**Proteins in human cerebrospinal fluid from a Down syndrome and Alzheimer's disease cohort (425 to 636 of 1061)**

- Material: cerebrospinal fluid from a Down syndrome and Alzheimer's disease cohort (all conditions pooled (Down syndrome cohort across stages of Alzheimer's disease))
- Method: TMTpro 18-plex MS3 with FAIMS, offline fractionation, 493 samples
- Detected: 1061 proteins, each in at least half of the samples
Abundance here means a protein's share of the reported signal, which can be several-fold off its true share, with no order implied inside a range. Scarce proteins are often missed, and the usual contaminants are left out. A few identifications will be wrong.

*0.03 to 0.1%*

| gene | description |
| --- | --- |
| ADGRL3 | Adhesion G protein-coupled receptor L3 |
| APOM | Apolipoprotein M |
| B3GNT2 | N-acetyllactosaminide beta-1,3-N-acetylglucosaminyltransferase 2 |
| C16orf89 | UPF0764 protein C16orf89 |
| C1QA | Complement C1q subcomponent subunit A |
| C4B | Complement C4-B |
| CA11 | Carbonic anhydrase-related protein 11 |
| CBLN1 | Cerebellin-1 |
| CDH11 | Cadherin-11 |
| CEMIP | Cell migration-inducing and hyaluronan-binding protein |
| CLEC11A | C-type lectin domain family 11 member A |
| CLSTN2 | Calsyntenin-2 |
| CNTN6 | Contactin-6 |
| COL14A1 | Collagen alpha-1(XIV) chain |
| COL6A2 | Collagen alpha-2(VI) chain |
| CSF1 | Macrophage colony-stimulating factor 1 |
| CTBS | Di-N-acetylchitobiase |
| DBI | Acyl-CoA-binding protein |
| DCC | Netrin receptor DCC |
| DPP6 | A-type potassium channel modulatory protein DPP6 |
| EPHA7 | Ephrin type-A receptor 7 |
| FOLR2 | Folate receptor beta |
| GALNT10 | Polypeptide N-acetylgalactosaminyltransferase 10 |
| HEG1 | Protein HEG homolog 1 |
| HGFAC | Hepatocyte growth factor activator serine protease |
| HS6ST3 | Heparan-sulfate 6-O-sulfotransferase 3 |
| HSPA8 | Heat shock cognate 71 kDa protein |
| IGFBP3 | Insulin-like growth factor-binding protein 3 |
| IGHV3-43D | Immunoglobulin heavy variable 3-43D |
| IGHV4-4 | Immunoglobulin heavy variable 4-4 |
| IGKV4-1 | Immunoglobulin kappa variable 4-1 |
| IGLC7 | Immunoglobulin lambda constant 7 |
| ISLR | Immunoglobulin superfamily containing leucine-rich repeat protein |
| ITIH3 | Inter-alpha-trypsin inhibitor heavy chain H3 |
| JCHAIN | Immunoglobulin J chain |
| KIAA1549L | UPF0606 protein KIAA1549L |
| KLK11 | Kallikrein-11 |
| LAMB2 | Laminin subunit beta-2 |
| LCAT | Phosphatidylcholine-sterol acyltransferase |
| LRRC4 | Leucine-rich repeat-containing protein 4 |
| MEGF9 | Multiple epidermal growth factor-like domains protein 9 |
| MINPP1 | Multiple inositol polyphosphate phosphatase 1 |
| MST1 | Hepatocyte growth factor-like protein |
| NAXE | NAD(P)H-hydrate epimerase |
| NECTIN1 | Nectin-1 |
| NICOL1 | NELL2-interacting cell ontogeny regulator 1 |
| NTNG1 | Netrin-G1 |
| NUCB2 | Nucleobindin-2 |
| PDIA3 | Protein disulfide-isomerase A3 |
| PTPRF | Receptor-type tyrosine-protein phosphatase F |
| QSOX2 | Sulfhydryl oxidase 2 |
| RGMB | Repulsive guidance molecule B |
| SHBG | Sex hormone-binding globulin |
| SLC39A10 | Zinc transporter ZIP10 |
| SLPI | Antileukoproteinase |
| SMOC1 | SPARC-related modular calcium-binding protein 1 |
| TNFRSF21 | Tumor necrosis factor receptor superfamily member 21 |
| TNR | Tenascin-R |
| WFDC2 | WAP four-disulfide core domain protein 2 |

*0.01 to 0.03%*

| gene | name |
| --- | --- |
| ADA2 | Adenosine deaminase 2 |
| ADAM10 | Disintegrin and metalloproteinase domain-containing protein 10 |
| ADGRB3 | Adhesion G protein-coupled receptor B3 |
| AGA | N(4)-(beta-N-acetylglucosaminyl)-L-asparaginase |
| AP2B1 | AP-2 complex subunit beta |
| APCS | Serum amyloid P-component |
| APOF | Apolipoprotein F |
| ARMH4 | Armadillo-like helical domain-containing protein 4 |
| ATP1B1 | Sodium/potassium-transporting ATPase subunit beta-1 |
| B4GALT1 | Beta-1,4-galactosyltransferase 1 |
| BGN | Biglycan |
| C1QC | Complement C1q subcomponent subunit C |
| C4A | Complement C4-A |
| CACNA2D2 | Voltage-dependent calcium channel subunit alpha-2/delta-2 |
| CACNA2D3 | Voltage-dependent calcium channel subunit alpha-2/delta-3 |
| CALM1 | Calmodulin-1 |
| CANX | Calnexin |
| CCN2 | CCN family member 2 |
| CD200 | OX-2 membrane glycoprotein |
| CDH15 | Cadherin-15 |
| CDH6 | Cadherin-6 |
| CDH8 | Cadherin-8 |
| CELSR2 | Cadherin EGF LAG seven-pass G-type receptor 2 |
| CFD | Complement factor D |
| CFL1 | Cofilin-1 |
| COCH | Cochlin |
| COL12A1 | Collagen alpha-1(XII) chain |
| COMP | Cartilage oligomeric matrix protein |
| CRELD1 | Protein disulfide isomerase CRELD1 |
| CSPG4 | Chondroitin sulfate proteoglycan 4 |
| CTSL | Procathepsin L |
| CUTA | Protein CutA |
| CXCL12 | Stromal cell-derived factor 1 |
| DLD | Dihydrolipoyl dehydrogenase, mitochondrial |
| DNAJC3 | DnaJ homolog subfamily C member 3 |
| DNER | Delta and Notch-like epidermal growth factor-related receptor |
| DSG2 | Desmoglein-2 |
| EFCAB14 | EF-hand calcium-binding domain-containing protein 14 |
| EFEMP2 | EGF-containing fibulin-like extracellular matrix protein 2 |
| EFNA1 | Ephrin-A1 |
| EFNB2 | Ephrin-B2 |
| ENPP4 | Bis(5'-adenosyl)-triphosphatase ENPP4 |
| EPDR1 | Mammalian ependymin-related protein 1 |
| EPHB6 | Ephrin type-B receptor 6 |
| ERP44 | Endoplasmic reticulum resident protein 44 |
| EXTL2 | Exostosin-like 2 |
| F13B | Coagulation factor XIII B chain |
| FAM20B | Glycosaminoglycan xylosylkinase |
| FGL2 | Fibroleukin |
| FOLR1 | Folate receptor alpha |
| GALNT13 | Polypeptide N-acetylgalactosaminyltransferase 13 |
| GALNT18 | Polypeptide N-acetylgalactosaminyltransferase 18 |
| GAS6 | Growth arrest-specific protein 6 |
| GASK1B | Golgi-associated kinase 1B |
| GBA1 | Lysosomal acid glucosylceramidase |
| GGCT | Gamma-glutamylcyclotransferase |
| GLG1 | Golgi apparatus protein 1 |
| GLOD4 | Glyoxalase domain-containing protein 4 |
| GLRX | Glutaredoxin-1 |
| GMFB | Glia maturation factor beta |
| GNS | N-acetylglucosamine-6-sulfatase |
| GOT2 | Aspartate aminotransferase, mitochondrial |
| GPI | Glucose-6-phosphate isomerase |
| GPNMB | Transmembrane glycoprotein NMB |
| GRB2 | Growth factor receptor-bound protein 2 |
| GRIA4 | Glutamate receptor 4 |
| GRN | Progranulin |
| GSTP1 | Glutathione S-transferase P |
| HAVCR2 | Hepatitis A virus cellular receptor 2 |
| HBA1 | Hemoglobin subunit alpha |
| HBB | Hemoglobin subunit beta |
| HSPA1A | Heat shock 70 kDa protein 1A |
| ICOSLG | ICOS ligand |
| IDS | Iduronate 2-sulfatase |
| IGKV3-11 | Immunoglobulin kappa variable 3-11 |
| IGKV3-20 | Immunoglobulin kappa variable 3-20 |
| IGLV1-51 | Immunoglobulin lambda variable 1-51 |
| IGLV3-10 | Immunoglobulin lambda variable 3-10 |
| IGLV3-27 | Immunoglobulin lambda variable 3-27 |
| IGLV9-49 | Immunoglobulin lambda variable 9-49 |
| IL1RAP | Interleukin-1 receptor accessory protein |
| ITGBL1 | Integrin beta-like protein 1 |
| JAM2 | Junctional adhesion molecule B |
| LFNG | Beta-1,3-N-acetylglucosaminyltransferase lunatic fringe |
| LINGO1 | Leucine-rich repeat and immunoglobulin-like domain-containing nogo receptor-interacting protein 1 |
| MAG | Myelin-associated glycoprotein |
| MASP1 | Mannan-binding lectin serine protease 1 |
| MATN2 | Matrilin-2 |
| METRNL | Meteorin-like protein |
| MGAT1 | Alpha-1,3-mannosyl-glycoprotein 2-beta-N-acetylglucosaminyltransferase |
| MGP | Matrix Gla protein |
| MLEC | Malectin |
| MMP14 | Matrix metalloproteinase-14 |
| MOG | Myelin-oligodendrocyte glycoprotein |
| MSN | Moesin |
| MXRA7 | Matrix-remodeling-associated protein 7 |
| MYLK | Myosin light chain kinase, smooth muscle |
| MYOC | Myocilin |
| NDRG2 | Protein NDRG2 |
| NDRG4 | Protein NDRG4 |
| NENF | Neudesin |
| NOTCH2 | Neurogenic locus notch homolog protein 2 |
| NPEPPS | Puromycin-sensitive aminopeptidase |
| NPPC | C-type natriuretic peptide |
| NTRK3 | NT-3 growth factor receptor |
| NXPH1 | Neurexophilin-1 |
| PCDH10 | Protocadherin-10 |
| PCDH17 | Protocadherin-17 |
| PCDHAC2 | Protocadherin alpha-C2 |
| PCDHGC5 | Protocadherin gamma-C5 |
| PCSK2 | Neuroendocrine convertase 2 |
| PFN1 | Profilin-1 |
| PIANP | PILR alpha-associated neural protein |
| PLD3 | 5'-3' exonuclease PLD3 |
| PLOD1 | Procollagen-lysine,2-oxoglutarate 5-dioxygenase 1 |
| PLXDC1 | Plexin domain-containing protein 1 |
| PNOC | Prepronociceptin |
| PODXL2 | Podocalyxin-like protein 2 |
| PON3 | Serum paraoxonase/lactonase 3 |
| PPIC | Peptidyl-prolyl cis-trans isomerase C |
| PRRT3 | Proline-rich transmembrane protein 3 |
| PVR | Poliovirus receptor |
| PZP | Pregnancy zone protein |
| QPCT | Glutaminyl-peptide cyclotransferase |
| RGMA | Repulsive guidance molecule A |
| RNF13 | E3 ubiquitin-protein ligase RNF13 |
| SCN4B | Sodium channel regulatory subunit beta-4 |
| SELL | L-selectin |
| SEMA4B | Semaphorin-4B |
| SEMA6A | Semaphorin-6A |
| SEZ6L2 | Seizure 6-like protein 2 |
| SFRP4 | Secreted frizzled-related protein 4 |
| SHISA5 | Protein shisa-5 |
| SLC38A10 | Solute carrier family 38 member 10 |
| SLITRK4 | SLIT and NTRK-like protein 4 |
| SNED1 | Sushi, nidogen and EGF-like domain-containing protein 1 |
| SORT1 | Sortilin |
| SSC5D | Soluble scavenger receptor cysteine-rich domain-containing protein SSC5D |
| SST | Somatostatin |
| ST8SIA3 | Alpha-N-acetylneuraminate alpha-2,8-sialyltransferase ST8SIA3 |
| TFRC | Transferrin receptor protein 1 |
| THBS4 | Thrombospondin-4 |
| TMSB4X | Thymosin beta-4 |
| TNFRSF12A | Tumor necrosis factor receptor superfamily member 12A |
| TWSG1 | Twisted gastrulation protein homolog 1 |
| TYRO3 | Tyrosine-protein kinase receptor TYRO3 |
| VASN | Vasorin |
| VSIG4 | V-set and immunoglobulin domain-containing protein 4 |
| VWF | von Willebrand factor |
| WBP2 | WW domain-binding protein 2 |
| WFDC1 | WAP four-disulfide core domain protein 1 |
| YWHAG | 14-3-3 protein gamma |
| YWHAZ | 14-3-3 protein zeta/delta |